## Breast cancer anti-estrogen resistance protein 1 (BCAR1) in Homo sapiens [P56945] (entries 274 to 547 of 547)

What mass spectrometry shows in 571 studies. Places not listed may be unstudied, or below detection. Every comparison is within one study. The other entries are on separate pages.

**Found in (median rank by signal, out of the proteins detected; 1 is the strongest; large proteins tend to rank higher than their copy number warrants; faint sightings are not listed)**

* temporal cortex; no. 3100 of 4800 (2 studies, 2600 to 3600)
* HCT116 cells; no. 3600 of 6500 (16 studies, middle half 3300 to 3800)
* skin organoid epidermis; no. 3800 of 7100 (1 study)
* cultured breast cell line; no. 3800 of 6900 (1 study)
* colorectal cancer organoids; no. 3600 of 6300 (2 studies, 2800 to 4400)
* prostate cancer cells; no. 4100 of 8400 (2 studies, 2600 to 5700)
* HepG2 cells; no. 4000 of 7800 (11 studies, middle half 3000 to 4600)
* granulosa cells; no. 3300 of 5200 (2 studies, 3000 to 3500)
* esophagus; no. 3500 of 5900 (2 studies)
* WM239A cells; no. 3900 of 7200 (1 study)
* 22Rv1 cells; no. 3200 of 5100 (3 studies, 2900 to 3900)
* hepatic stellate cells; no. 3700 of 6400 (1 study)
* patient-derived tumoroids; no. 3700 of 6600 (1 study)
* KURAMOCHI cells; no. 3300 of 5100 (1 study)
* GSC456 glioblastoma stem cells; no. 3900 of 7000 (1 study)
* SH-SY5Y cells; no. 4300 of 8600 (8 studies, middle half 3700 to 5000)
* 293T cells (Homo sapiens with Severe acute respiratory syndrome coronavirus 2); no. 4100 of 7600 (1 study)
* metastatic pancreatic ductal adenocarcinoma tumor; no. 3900 of 7000 (1 study)
* A549-ACE2 cells (Homo sapiens with Severe acute respiratory syndrome coronavirus 2); no. 3600 of 6000 (2 studies, 3300 to 3900)
* U2OS cells; no. 4000 of 7400 (9 studies, middle half 3900 to 4200)
* perirhinal cortex; no. 3300 of 4900 (1 study)
* bladder cancer cell lines; no. 3300 of 4900 (1 study)
* 293T cells; no. 4100 of 7600 (1 study)
* PNT1A cells; no. 3400 of 5300 (1 study)
* cerebral organoids; no. 4100 of 7500 (3 studies, 3700 to 5100)
* A549-hACE2 cells (Homo sapiens with Severe acute respiratory syndrome coronavirus 2); no. 3900 of 6700 (1 study)
* colon organoids; no. 4100 of 7500 (1 study)
* kidney tubulointerstitium; no. 3900 of 6800 (1 study)
* Merkel cell carcinoma xenograft tumor (Homo sapiens with Mus musculus); no. 4900 of 11000 (1 study)
* A549-ACE2 cells; no. 3700 of 6000 (2 studies, 3200 to 4200)
* lung tumor; no. 4000 of 6800 (2 studies, 3700 to 4200)
* A549-hACE2 cells; no. 3900 of 6700 (1 study)
* colon; no. 3700 of 5800 (2 studies, 2800 to 4500)
* KM12SM cells; no. 3900 of 6700 (1 study)
* substantia nigra; no. 3500 of 5200 (1 study)
* SKOV3-IP1 cells; no. 3800 of 6300 (1 study)
* H4 cells; no. 3500 of 5100 (1 study)
* OVCAR-8 cells; no. 3900 of 6300 (2 studies, 3400 to 4300)
* Huh7 cells (Homo sapiens with Severe acute respiratory syndrome coronavirus 2); no. 4300 of 7600 (1 study)
* CaOV3 cells; no. 3500 of 5000 (1 study)
* SK-MEL-2 cells; no. 4000 of 6600 (1 study)
* Flp-In 293 cells; no. 4300 of 7700 (1 study)
* VCaP cells; no. 4200 of 7100 (1 study)
* liver metastasis; no. 4200 of 7000 (1 study)
* HEK293T cells; no. 4400 of 7800 (11 studies, middle half 3200 to 5100)
* LPS141 cells; no. 4100 of 6600 (1 study)
* cultured cancer cells; no. 4600 of 8300 (1 study)
* Ishikawa cells; no. 4100 of 6800 (1 study)
* HAP1 cells; no. 4300 of 7200 (7 studies, 3200 to 4600)
* iPSC-derived dopaminergic neurons; no. 4700 of 8800 (1 study)
* U-87 MG cells; no. 4500 of 7900 (2 studies, 4200 to 4800)
* K562 cells; no. 4300 of 7300 (11 studies, middle half 3500 to 4700)
* pancreas; no. 4000 of 6200 (1 study)
* A549 cells (Homo sapiens with Human adenovirus C serotype 5); no. 3800 of 5600 (1 study)
* HEK293 cells; no. 4400 of 7300 (9 studies, middle half 4200 to 4800)
* MelJuSo cells; no. 4200 of 6700 (1 study)
* organotypic epidermis; no. 4200 of 6700 (1 study)
* neural stem cells; no. 4700 of 8400 (2 studies, 3000 to 6500)
* white matter; no. 4300 of 6900 (1 study)
* LNCaP cells; no. 4500 of 7400 (2 studies, 3800 to 5100)
* HEK293 Flp-In cells; no. 4800 of 8400 (1 study)
* enteroids; no. 4200 of 6300 (1 study)
* thoracic aorta; no. 4400 of 6800 (1 study)
* A549 cells (Homo sapiens with Influenza A virus); no. 5000 of 8600 (3 studies, 1500 to 5000)
* jejunal enterocytes; no. 4200 of 6200 (1 study)
* MEL202 R625G-DEG cells; no. 4800 of 7900 (1 study)
* Mast97 cells; no. 5100 of 8700 (1 study)
* SW1463 cells; no. 5000 of 8600 (1 study)
* exocrine pancreas; no. 4500 of 6700 (1 study)
* QBI-293 cells; no. 4600 of 7000 (1 study)
* brain; no. 4400 of 6300 (1 study)
* breast; no. 4700 of 7300 (1 study)
* KYSE-270 cells; no. 5000 of 8300 (1 study)
* HMy2.C1R cells; no. 4800 of 7700 (1 study)
* Huh7 cells (Homo sapiens with MERS coronavirus); no. 4600 of 6900 (1 study)
* H460 cells; no. 4500 of 6500 (1 study)
* neural progenitor cells; no. 4800 of 7500 (2 studies, 4500 to 5100)
* cardiac organoids; no. 4500 of 6600 (1 study)
* NCI-H929 cells; no. 5300 of 8500 (1 study)
* MAST109 cells; no. 5300 of 8700 (1 study)
* THP-1 macrophages (Homo sapiens with Vaccinia virus); no. 4900 of 7200 (1 study)
* OCI-Ly1 cells; no. 5200 of 7900 (1 study)
* KCNR cells; no. 5500 of 8700 (1 study)
* RC-K8 cells; no. 5200 of 7800 (1 study)
* ovarian tumor; no. 5600 of 8900 (1 study)
* SK-N-BE(2) cells; no. 5200 of 7600 (1 study)
* A2780 cells; no. 5100 of 7300 (1 study)
* COR-L24 cells; no. 5600 of 8500 (1 study)
* valve interstitial cells; no. 5300 of 7600 (1 study)
* OPM-2 cells; no. 5600 of 8100 (1 study)
* head and neck squamous cell carcinoma tumor; no. 6100 of 9200 (1 study)
* T-REx-293 cells; no. 6100 of 8900 (1 study)

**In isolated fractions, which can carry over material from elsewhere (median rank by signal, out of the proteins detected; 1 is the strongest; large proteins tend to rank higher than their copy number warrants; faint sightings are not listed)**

* K562 cells, lysosomes; no. 360 of 3700 (1 study)
* fibroblasts, cytosol; no. 910 of 6100 (1 study)
* fibroblasts, cytosol (Homo sapiens with Murine respirovirus); no. 930 of 5900 (1 study)
* K562 cells, lysosomal insoluble fraction; no. 970 of 3600 (1 study)
* fibroblasts, organelles (Homo sapiens with Murine respirovirus); no. 1700 of 6700 (1 study)
* fibroblasts, organelles; no. 1800 of 6700 (1 study)

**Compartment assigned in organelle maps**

* cytosol; U2OS cells, NCI-H727 cells, SGBS adipocytes, SGBS preadipocytes, CFBE41o- cells, A549 cells

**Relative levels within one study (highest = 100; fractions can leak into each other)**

* pleura cancer cell lines 100, kidney cancer cell lines 60, thyroid cancer cells 55, urinary tract cancer cells 54, down to haematopoietic and lymphoid cancer cell lines 15
* BT-549 cells 100, HCC1954 cells 97, HCC1937 cells 83, HCC70 cells 71, down to HCC1569 cells 43
* BT-20 cells 100, MDA-MB-157 cells 71, HCC38 cells 66, CAL-51 cells 63, down to SUM149PT cells 44
* BT-549 cells 100, HCC1937 cells 74, MDA-MB-468 cells 63, SUM185PE cells 61, down to HCC1599 cells 37
* liver sinusoidal endothelial cells 100, hepatic stellate cells 39
* HT-29 cells 100, induced pluripotent stem cells 93, RKO cells 49
* foreskin fibroblasts 100, embryoid bodies 57, embryonic stem cells 54
* HAL-01 cells 100, COG-LL-356h cells 95, CCRF-SB cells 60, COG-LL-402h cells 31, down to Kasumi-9 cells 7
* SU.86.86 cells 100, KYSE-270 cells 55, COR-L24 cells 46, TT cells 34
* HUVEC 100, iPSC-derived endothelial cells 51, induced pluripotent stem cells 13
* CAL-33 cells 100, SK-N-AS cells 32, HEK293T cells 26, Jurkat cells 13
* RPE1 cells 100, U2OS cells 51, HCT116 cells 40, HEK293T cells 30
* PH5CH hepatocytes 100, HLF cells 97, Hep3B cells 72, SNU-387 cells 59, down to PLC/PRF/5 cells 13
* A431 cells 100, BLM cells 86, NCI-H1975 cells 59, NCI-H2030 cells 58, down to K562 cells 18
* SW1990 cells 100, HPAC cells 88, MIA PaCa-2 cells 77, PANC-1 cells 62, down to AsPC-1 cells 52
* PH5CH cells 100, PH5CH-LTm cells 99, HLF cells 98, PH5CM-LTb1 cells 86, down to PLC/PRF/5 cells 14
* NCI-H1975 cells culture medium 100, NCI-H1437 cells culture medium 63, NCI-H23 cells culture medium 22
* ES-2 cells 100, JHOC-5 cells 73, KURAMOCHI cells 53, CaOV3 cells 47, down to IGROV1 cells 31
* BT-549 cells 100, MDA-MB-231 cells 31, MCF10A cells 5
* fractions of MDA-MB-231 cells: blebbisomes 100, motile vesicles 68, small extracellular vesicles 50, large extracellular vesicles 45

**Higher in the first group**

* human A549 cells | NS1 G184R vs NS1 G184 virus (F103/M106 background) | 1.6-fold (n=6)
* human A549 cells | NS1 G184R vs NS1 G184 virus (dsRNA-binding mutant, F103/M106 background) | 1.8-fold (n=6)
* human A673 Ewing sarcoma cells with doxycycline-inducible EWSR1-FLI1 shRNA | doxycycline-induced EWSR1-FLI1 knockdown vs untreated | 1.7-fold (n=3)
* human ASC/TERT1 adipose-derived mesenchymal stem cells carrying an empty vector | osteogenic induction for 14 days vs growth medium (day 0), mock control cells | 1.6-fold (n=3)
* human ASC/TERT1 adipose-derived mesenchymal stem cells carrying a control shRNA vector | osteogenic induction for 14 days vs growth medium (day 0), control shRNA cells | 2.3-fold (n=3)
* primary B cells isolated from human peripheral blood and cultured | EBV infection (7 days) vs uninfected | 2.6-fold (n=3)
* primary B cells isolated from human peripheral blood and cultured | EBV infection (14 days) vs uninfected | 4.8-fold (n=3)
* primary B cells isolated from human peripheral blood and cultured | EBV infection (28 days) vs uninfected | 6.3-fold (n=3)
* human BT-549 breast cancer cells vs human MCF-10A breast epithelial cells | BT-549 triple-negative breast cancer cells vs non-tumorigenic MCF-10A cells | 16-fold (n=9)
* human Calu-3 cells | SARS-CoV-2 infection (24 h) vs mock | 1.4-fold (n=3)
* human cerebral organoids derived from stem cells | day 70 vs day 0 of differentiation | 1.6-fold (n=4)
* microdissected parenchymal regions of pancreas from pancreatic ductal adenocarcinoma patients | neoplastic parenchyma vs histologically healthy acinar parenchyma | 1.9-fold (n=9)
* human HCT116 colorectal cancer cells | CSC-enriched spheroids in serum-free 3D culture vs adherent parental cells in serum-containing medium | 2.4-fold (n=3)
* human HEK293T cells | MLN4924 (2 µM, 24 h) vs DMSO | 1.7-fold (n=3)
* human HEK293T cells | MG132 vs DMSO in complete medium | 1.6-fold (n=4)
* human iPSC-derived endothelial cells vs human induced pluripotent stem cells | iPSC-derived endothelial cells (day 21) vs undifferentiated iPSCs | 4-fold (n=3)
* human NGN3-inducible iPSC-derived neurons (NGN3m line) differentiated in culture | day 5 vs day 0 of doxycycline-induced NGN3 differentiation | 2.3-fold (n=3)
* human NGN3-inducible iPSC-derived neurons (NGN3m line) differentiated in culture | day 5 vs day 3 of doxycycline-induced NGN3 differentiation | 2.5-fold (n=3)
* human JMSU1 bladder cancer cells | erdafitinib-resistant vs parental | 3-fold (n=3)
* human K029A melanoma cells | chronic BRAF-inhibitor resistant vs parental, both DMSO-treated | 3.2-fold (n=3)
* lysosomes isolated by Lyso-IP from human K562 CRISPRi cells (total lysosomal extract) | MYLIP knockdown vs non-targeting control | 1.3-fold (n=3)
* human LUHMES cells differentiated towards neurons in culture | day 15 of differentiation vs day 0, wild type | 2.8-fold (n=3)
* human MCF-7 breast cancer cells | FGF2 (24 h) vs control | 2.1-fold (n=3)
* human MCF-7 breast cancer cells | FGF4 (24 h) vs control | 2-fold (n=3)
* human MDA-MB-231 breast cancer cells vs human MCF-10A breast epithelial cells | MDA-MB-231 triple-negative breast cancer cells vs non-tumorigenic MCF-10A cells | 5-fold (n=9)
* human MHH-ES-1 Ewing sarcoma cells with doxycycline-inducible EWSR1-FLI1 shRNA | doxycycline-induced EWSR1-FLI1 knockdown vs untreated | 5.1-fold (n=3)
* primary human myotubes differentiated in culture from skeletal muscle myoblasts in serum-free medium | IGF1 supplementation vs none, day 3 of differentiation | 2.3-fold (n=4)
* primary human myotubes differentiated in culture from skeletal muscle myoblasts in serum-free medium | IGF1 supplementation vs none, day 5 of differentiation | 2-fold (n=4)
* primary human myotubes differentiated in culture from skeletal muscle myoblasts in serum-free medium | day 10 vs day 1 of differentiation, without IGF1 | 3.1-fold (n=4)
* primary human myotubes differentiated in culture from skeletal muscle myoblasts in serum-free medium | day 10 vs day 1 of differentiation, with IGF1 | 3-fold (n=4)
* human NCI-H1975 lung carcinoma cells | TGF-beta (24 h) vs unstimulated | 1.6-fold (n=3)
* human OCI-Ly18 diffuse large B cell lymphoma cells | EZH2 inhibitor vs DMSO | 1.8-fold (n=4)
* pancreatic cells differentiated in vitro from human embryonic stem cell line HUES8 | day 59 duct-like organoids vs day 13 pancreatic progenitors | 1.5-fold (n=3)
* human RD-ES Ewing sarcoma cells with doxycycline-inducible EWSR1-FLI1 shRNA | doxycycline-induced EWSR1-FLI1 knockdown vs untreated | 2.4-fold (n=3)
* human RPE1 cells arrested in G1 with palbociclib | enlarged cells vs contact-inhibited cells, both in palbociclib for 6 days | 1.8-fold (n=3)
* human RPTEC/TERT1 renal proximal tubular epithelial cells | FLCN knockout vs FLCN wild-type | 2-fold (n=3)
* human SH-SY5Y neuroblastoma cells | differentiated vs undifferentiated, wild type | 3.2-fold (n=3)
* human SH-SY5Y neuroblastoma cells | FT671 vs DMSO, undifferentiated | 5.4-fold (n=3)
* human SH-SY5Y neuroblastoma cells | retinoic acid then retinoic acid plus TPA in 3% FBS for 6 days vs undifferentiated | 1.7-fold (n=3)
* human pluripotent stem cells differentiating into cerebral organoids | 8 days vs 0 min of differentiation | 1.5-fold (n=4)
* human SW620 colorectal adenocarcinoma cells vs human SW480 colorectal adenocarcinoma cells | SW620 vs SW480 cells | 1.5-fold (n=3)
* human U-2 OS osteosarcoma cells | IFN-γ (24 h) vs untreated control at 24 h | quantified only in IFN-γ 24 h (n=3)
* human VCaP prostate cancer cells after 2 days in hormone-deprived medium | 1 nM R1881 for 28 h vs DMSO | 1.7-fold (n=3)
* human VL-17A cells (HepG2 derivative overexpressing alcohol dehydrogenase and CYP2E1) | 100 mM ethanol for 48 h vs untreated | 1.6-fold (n=5)
* human WPMY-1 prostate stromal cells | miR-141 overexpression vs scrambled control | 1.5-fold (n=3)

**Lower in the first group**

* human 1BR3-hTERT immortalized fibroblasts | 6 Gy irradiation (48 h) vs untreated, in PBRM1 knockout cells | 1.3-fold (n=2)
* human 22Rv1 prostate cancer cells vs human RWPE-1 benign prostate epithelial cells | 22Rv1 prostate cancer cells vs benign RWPE-1 cells, both in MEM | 2.7-fold (n=3)
* human A549 lung epithelial cells | A. baumannii outer membrane vesicles (100 μg/ml, 3 h) vs PBS | 1.3-fold (n=5)
* human A549 lung adenocarcinoma cells | dexamethasone (1 µM, 48 h) vs untreated | 1.7-fold (n=4)
* brain organoids derived from human induced pluripotent stem cells | prototypic OROV BeAn infection vs mock | 2-fold (n=3)
* brain organoids derived from human induced pluripotent stem cells | novel reassortant OROV infection vs mock | 1.8-fold (n=3)
* primary human coronary artery endothelial cells cultured for 7 days | 1% O2 vs 20% O2 for 7 days | 1.5-fold (n=5)
* 10-week cortical organoids differentiated from human induced pluripotent stem cells vs human induced pluripotent stem cells (UCLiOO017-A-1 line) | cortical organoids (BrainPhys medium) vs undifferentiated iPSCs | 2.7-fold (n=3)
* normal human dermal fibroblasts cultured in vitro | conversion into adipocyte-like cells vs non-converted fibroblasts | 6-fold (n=6)
* human neural stem cells differentiated in culture for 14 days vs human neural stem cells in culture | 14 days of differentiation (PBS) vs undifferentiated | 1.7-fold (n=3)
* patient-derived GNS166 glioma stem cells cultured as adherent neural stem cell cultures | 5 µM FRB44 vs untreated | 1.5-fold (n=4)
* human HEK293T cells | chronic heat stress 39 °C for 4 days vs 37 °C, wild type | 1.5-fold (n=3)
* human HEK293T cells | chronic heat stress 39 °C for 1 day vs 37 °C, Hsp90α knockout | 1.7-fold (n=3)
* human HEK293T cells | cysteine-free medium vs complete medium (24 h) | 1.6-fold (n=4)
* human HEK293T cells | MARCHF6 knockout vs non-targeting control | 1.3-fold (n=3)
* human HFFF-TERT telomerase-immortalised foreskin fibroblasts | MVA infection (18 h) vs mock-infected | 1.4-fold (n=2)
* human HFFF-TERT telomerase-immortalised foreskin fibroblasts | MVA infection with cytosine arabinoside (18 h) vs mock-infected | 1.3-fold (n=2)
* human HMC3 microglial cells | narciclasine (24 h) vs DMSO | 1.8-fold (n=3)
* human HMC3 microglial cells | Torin2 (24 h) vs DMSO | 1.7-fold (n=3)
* induced hepatocytes differentiated from human iPSCs in culture vs human induced pluripotent stem cells | induced hepatocytes vs iPSCs, both control | 2-fold (n=5)
* H9 human embryonic stem cells differentiating into induced neurons by NGN2 induction | day 1 vs day 0 of neuronal differentiation | 1.8-fold (n=2)
* H9 human embryonic stem cells differentiating into induced neurons by NGN2 induction | day 2 vs day 0 of neuronal differentiation | 1.7-fold (n=2)
* H9 human embryonic stem cells differentiating into induced neurons by NGN2 induction | day 4 vs day 0 of neuronal differentiation | 2.6-fold (n=2)
* H9 human embryonic stem cells differentiating into induced neurons by NGN2 induction | day 6 vs day 0 of neuronal differentiation | 2.2-fold (n=2); this study has 3 more such comparisons
* small extracellular vesicles from the supernatant of human iPSC-derived astrocytes | JC polyomavirus infection (day 21) vs mock infection | 1.9-fold (n=4)
* human KOLF2.1J iPSCs differentiated into neurons in culture | day 3 of neuronal differentiation vs undifferentiated iPSCs | 1.7-fold (n=5)
* human KOLF2.1J iPSCs differentiated into neurons in culture | day 7 of neuronal differentiation vs undifferentiated iPSCs | 1.8-fold (n=5)
* human NGN3-inducible iPSC-derived neurons (NGN3m line) differentiated in culture | day 1 vs day 0 of doxycycline-induced NGN3 differentiation | 2.7-fold (n=3)
* human iPSC-derived (KOLF2.1J) neurons differentiated for 21 days | H1N1 (MOI 5, 5 days) vs mock infection | 1.8-fold (n=3)
* human Ff-I01 iPSCs differentiated into hepatocyte-like cells in 2D culture | day 7 of differentiation vs day 0 iPSCs | 2.2-fold (n=3)
* human Ff-I01 iPSCs differentiated into hepatocyte-like cells in 2D culture | day 9 of differentiation vs day 0 iPSCs | 2.6-fold (n=3)
* human Ff-I01 iPSCs differentiated into hepatocyte-like cells in 2D culture | day 11 of differentiation vs day 0 iPSCs | 3.5-fold (n=3)
* human Ff-I01 iPSCs differentiated into hepatocyte-like cells in 2D culture | day 13 of differentiation vs day 0 iPSCs | 3.8-fold (n=3); this study has 2 more such comparisons
* lysosomes isolated by Lyso-IP from human K562 CRISPRi cells (total lysosomal extract) | ATP6V1E1 knockdown vs non-targeting control | 2.4-fold (n=3)
* human LNCaP prostate cancer cells vs human RWPE-1 benign prostate epithelial cells | LNCaP prostate cancer cells vs benign RWPE-1 cells, both in MEM | 3.3-fold (n=3)
* human LNCaP cells | compound T (48 h) vs DMSO | 2-fold (n=3)
* human MCF7 breast cancer cells | STARD7 shRNA knockdown vs control shRNA | 2-fold (n=3)
* human MCF-7 breast cancer cells | human plasma-like medium vs conventional DMEM, both in 2D culture | 2.2-fold (n=4)
* human MDA-MB-231 breast cancer cells | actinomycin D (18 h) vs untreated | 1.5-fold (n=5)
* human PaTu-8902 pancreatic cancer cells | 5 uM brequinar (24 h) vs DMSO | 1.4-fold (n=3)
* human PaTu-8902 pancreatic cancer cells | 500 nM brequinar (7 days) vs DMSO | 1.7-fold (n=3)
* human PaTu-8902 pancreatic cancer cells | 5 uM brequinar (7 days) vs DMSO | 2.1-fold (n=3)
* in vitro differentiated human SGBS adipocytes | 10 µM TBBPA vs DMSO (8 days) | 1.6-fold (n=4)
* human SH-SY5Y neuroblastoma cells | differentiation for 10 days vs undifferentiated, wild type | 1.8-fold (n=3)
* human SW620 colorectal cancer cells | oxaliplatin vs untreated, both with scramble siRNA | quantified only in siScramble (n=3)
* PMA-differentiated human THP-1 macrophages | MVA infection (12 h) vs mock-infected (12 h) | 1.5-fold (n=2)
* PMA-differentiated human THP-1 macrophages | MVA infection with cytosine arabinoside (12 h) vs mock-infected (12 h) | 1.4-fold (n=2)
* tissue-engineered human veins | reconditioning with whole blood vs decellularized | 1.6-fold (n=15)

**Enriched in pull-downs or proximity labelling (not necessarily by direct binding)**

* streptavidin pull-downs from human HEK293T (Flp-In T-REx 293) cells with tetracycline-induced expression of the biotin ligase BirA*, grown with biotin | PSMA4-BirA* pull-down vs BirA* alone | 2.7-fold (n=4)
* streptavidin pull-downs from human HEK293T (Flp-In T-REx 293) cells with tetracycline-induced expression of the biotin ligase BirA*, grown with biotin | PSMC2-BirA* pull-down vs BirA* alone | 5.1-fold (n=4)
* NME1 pull-downs from human HEK293T cell lysate | oligo-pS94-NME1 bait vs unphosphorylated NME1 bait | quantified only in oligo-pS94-NME1 (n=4, technical repeats)
* streptavidin BioID pull-downs from human LX-2 hepatic stellate cells | BirA-TAZ pull-down vs BirA empty | quantified only in BirA-TAZ (n=3)

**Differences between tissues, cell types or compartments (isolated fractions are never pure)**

* Homo sapiens | blood outgrowth endothelial cells vs umbilical vein endothelial cells, both untreated | 1.6-fold higher (n=3)
* Homo sapiens | foreskin fibroblasts vs H9 embryonic stem cells | 1.8-fold higher (n=3)
* Homo sapiens | foreskin fibroblasts vs HS980 embryonic stem cells | 1.4-fold higher (n=3)
* Homo sapiens | immortalized HCMEC/D3 cells vs primary HBMVEC | 1.6-fold lower (n=3)
* Homo sapiens | HCT116 vs HCT15 cells, both with BSA vehicle | 1.5-fold lower (n=6)
* Homo sapiens | hepatic stellate cells vs hepatocytes | quantified only in Stellate cells (n=3)
* Homo sapiens | HepG2 cells vs PH5CH hepatocytes | 4.2-fold lower (n=3)
* Homo sapiens | HUVECs vs iPSCs | 7.7-fold higher (n=3)
* Homo sapiens iPSC-derived cortical neurons | neurites vs somata, wild-type ZNF804A | 2-fold higher (n=5)
* sorted cells of the IDH1-mutant astrocytoma-derived line LGG275 after growth factor withdrawal | CD44-negative GLAST-negative oligodendrocyte-like cells vs CD44-positive GLAST-positive astrocyte-like cells | 2.2-fold higher (n=3)
* Homo sapiens | PC3 vs 22RV1 cells, both vehicle controls in full medium | 2.1-fold higher (n=2)
* Homo sapiens | RKO cells vs iPSCs | 1.9-fold lower (n=3)
* Homo sapiens | fibroblast-like synoviocytes vs mesenchymal stromal cells | 2.9-fold lower (n=5)
* Homo sapiens trophectoderm stem cells | extracellular vesicles vs whole cell lysate | 1.5-fold higher (n=6)

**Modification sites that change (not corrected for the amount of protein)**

* K425 acetylation (P56945): human HAP1 cells | MS-275 (3 µM, 24 h) vs untreated | 1.6-fold lower (n=3)
* K425 acetylation (P56945): human HAP1 cells | catalytically inactive HDAC2 transgene vs wild type | 2-fold lower (n=3)
* S134 phosphorylation (P56945): human HaCaT cells | 10% serum (10 min) vs untreated | 21-fold lower (n=4)
* S134 phosphorylation (P56945): human ML-1 cells | 10% serum (10 min) vs untreated | 1.9-fold lower (n=4)
* S139 phosphorylation (P56945): human cardiac myocytes (HCM) in culture | 10% serum (10 min) vs untreated | 3.6-fold higher (n=4)
* S139 phosphorylation (P56945): human NCI-H358 lung cancer cells | MRTX1257 (24 h) vs DMSO | 1.4-fold lower (n=4)
* S139 phosphorylation (P56945): human HCT116 cells | Salmonella infection (30 min) vs uninfected | 1.5-fold lower (n=3)
* S139 phosphorylation (P56945): human HCT116 cells | Salmonella infection (2 h) vs uninfected | 2.5-fold lower (n=3)
* S355 phosphorylation (P56945): differentiated human SGBS adipocytes at day 12 | 2 µM rosiglitazone vs solvent control | 2.2-fold higher (n=4)
* S355 phosphorylation (P56945): differentiated human SGBS adipocytes at day 12 vs human SGBS preadipocytes | differentiated adipocytes (solvent) vs preadipocytes | 2.8-fold lower (n=4)
* S428 phosphorylation (P56945): human NCI-H358 lung cancer cells | MRTX1257 (24 h) vs DMSO | 1.7-fold lower (n=4)
* S428 phosphorylation (P56945): human retinal pigment epithelial cells | USP7 inhibitor (2 h) vs untreated | 1.3-fold lower (n=3)
* S428 phosphorylation (P56945): human retinal pigment epithelial cells | USP7 inhibitor (4 h) vs untreated | 1.8-fold lower (n=2)
* S430 phosphorylation (P56945): human HaCaT cells | 10% serum (10 min) vs untreated | 11-fold lower (n=4)
* S434 phosphorylation (P56945): human 59M ovarian cancer cells | CT45 siRNA vs control siRNA, untreated | 1.8-fold higher (n=4)
* S440 phosphorylation (P56945): human OVCAR5 ovarian cancer cells | cisplatin for 24 h vs untreated, V5 control cells | 1.9-fold higher (n=4)
* S474 phosphorylation (A0A2R8Y596): human pluripotent stem cells differentiating into cerebral organoids | 8 days vs 0 min of differentiation | 1.4-fold higher (n=4)
* S489 phosphorylation (P56945): human DLD-1 cells | 10% serum (10 min) vs untreated | 2.8-fold higher (n=4)
* S639 phosphorylation (P56945): human NCI-H358 lung cancer cells | MRTX1257 (72 h) vs DMSO | 1.4-fold lower (n=4)
* S639 phosphorylation (P56945): human MIA PaCa-2 pancreatic cancer cells | MRTX1257 (24 h) vs DMSO | 1.6-fold lower (n=4)
* S639 phosphorylation (P56945): human OVCAR5 ovarian cancer cells | cisplatin for 24 h vs untreated, V5 control cells | 2-fold lower (n=4)
* S639 phosphorylation (P56945): human OVCAR5 ovarian cancer cells | cisplatin for 24 h vs untreated, V5-CT45 cells | 2.7-fold lower (n=4)
* S639 phosphorylation (P56945): human PANC-1 pancreatic carcinoma cells | vvDD-IL2 vaccinia virus infection vs mock | 1.7-fold lower (n=4)
* S639 phosphorylation (P56945): human pancreatic islets from an organ donor | GLP-1 (100 nM) vs buffer with 10 mM glucose | 2.4-fold lower (n=4)
* S687 phosphorylation (P56945): human retinal pigment epithelial cells | USP7 inhibitor (2 h) vs untreated | 2-fold higher (n=3)
* S687 phosphorylation (P56945): human retinal pigment epithelial cells | USP7 inhibitor (4 h) vs untreated | 3.1-fold higher (n=2)
* S687 phosphorylation (P56945): human retinal pigment epithelial cells | okadaic acid vs untreated | 5.5-fold higher (n=3)
* S694 phosphorylation (P56945): human OVCAR5 ovarian cancer cells | cisplatin for 24 h vs untreated, V5-CT45 cells | 1.9-fold lower (n=4)
* T326 phosphorylation (P56945): human OVCAR-8 ovarian cancer cells | brigatinib (2.5 µM, 1 h) vs untreated | 2.1-fold higher (n=3)
* T326 phosphorylation (P56945): human OVCAR-8 ovarian cancer cells | brigatinib (2.5 µM, 24 h) vs untreated | 2.3-fold higher (n=3)
* Y128 phosphorylation (P56945): human HaCaT cells | 10% serum (10 min) vs untreated | 1.6-fold higher (n=4)
* Y128 tyrosine phosphorylation (P56945): human TMD8 B-cell lymphoma cells expressing analog-sensitive CSK-T266G | 3-IB-PP1 (120 min) vs DMSO | 1.8-fold lower (n=2)
* Y249 phosphorylation (P56945): human H1975 lung adenocarcinoma cells | osimertinib-resistant AZR3 vs sensitive parental, both treated with 50 nM osimertinib for 1 h | 2.2-fold lower (n=3)
* Y249 tyrosine phosphorylation (P56945): human TMD8 B-cell lymphoma cells expressing analog-sensitive CSK-T266G | 3-IB-PP1 (120 min) vs DMSO | 1.9-fold lower (n=2)
* Y327 phosphorylation (P56945): human HaCaT cells | 10% serum (10 min) vs untreated | 4.6-fold higher (n=4)
* Y327 phosphorylation (P56945): human OVCAR-8 ovarian cancer cells | brigatinib (2.5 µM, 1 h) vs untreated | 1.6-fold higher (n=3)
* Y327 phosphorylation (P56945): human OVCAR-8 ovarian cancer cells | brigatinib (2.5 µM, 24 h) vs untreated | 1.8-fold higher (n=3)
* Y387 phosphorylation (P56945): human H1975 lung adenocarcinoma cells | osimertinib-resistant AZR3 vs sensitive parental, both DMSO-treated | 2.2-fold lower (n=3)
* Y387 phosphorylation (P56945): human H1975 lung adenocarcinoma cells | osimertinib-resistant AZR4 vs sensitive parental, both DMSO-treated | 2.6-fold lower (n=3)
* Y387 phosphorylation (P56945): human H1975 lung adenocarcinoma cells | osimertinib-resistant AZR3 vs sensitive parental, both treated with 50 nM osimertinib for 1 h | 2.7-fold lower (n=3)
* Y387 tyrosine phosphorylation (P56945): human TMD8 B-cell lymphoma cells expressing analog-sensitive CSK-T266G | 3-IB-PP1 (120 min) vs DMSO | 2.2-fold lower (n=2)
* Y67 phosphotyrosine (P56945): human TMD8 lymphoma cells expressing BTK | BTK L528W vs wild-type BTK, both DMSO-treated | 1.4-fold lower (n=2)
* Y67 phosphotyrosine (P56945): human TMD8 lymphoma cells expressing BTK | pirtobrutinib vs DMSO in wild-type BTK cells | 2.3-fold lower (n=2)
* Y67 phosphotyrosine (P56945): human TMD8 lymphoma cells expressing BTK | pirtobrutinib vs DMSO in BTK L528W cells | 2.4-fold lower (n=3)